Title: Tungsten-containing formylmethanofuran dehydrogenase 2 subunit B (fwdB) in Methanococcus maripaludis

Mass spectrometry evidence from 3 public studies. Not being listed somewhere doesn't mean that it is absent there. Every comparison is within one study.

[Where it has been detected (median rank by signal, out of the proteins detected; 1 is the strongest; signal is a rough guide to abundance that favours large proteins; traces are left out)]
cultured cells (Methanococcus maripaludis with Desulfovibrio vulgaris)  #120 of 3000 (1 study)
cultured cells  #380 of 730 (3 studies, 110 to 380)

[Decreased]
syntrophic coculture of Methanococcus maripaludis and Desulfovibrio vulgaris | HR2 coculture sample 300 vs ancestral coculture | 2.2-fold (n=5)
syntrophic coculture of Methanococcus maripaludis and Desulfovibrio vulgaris | HR2 coculture sample 1000 vs ancestral coculture | 2.6-fold (n=5)